== Equus caballus APPL1 (Adaptor protein, phosphotyrosine interacting with PH domain and leucine zipper 1) [F6PPE5] ==

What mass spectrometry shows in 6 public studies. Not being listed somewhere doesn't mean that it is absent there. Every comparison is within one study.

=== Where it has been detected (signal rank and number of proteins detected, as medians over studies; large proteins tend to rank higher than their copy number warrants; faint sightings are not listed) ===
* left ventricle | #780 of 4500 (1 study)
* right ventricle | #890 of 4600 (1 study)
* right atrium | #980 of 3900 (2 studies, 750 to 1200)
* superficial digital flexor tendon | #1100 of 4600 (1 study)
* common digital extensor tendon | #1200 of 3800 (1 study)
* left atrium | #1000 of 3100 (3 studies, 840 to 1600)
* deep digital flexor tendon | #1300 of 3900 (1 study)
* articular cartilage | #1100 of 3000 (1 study)
* myofibroblasts | #1400 of 3200 (1 study)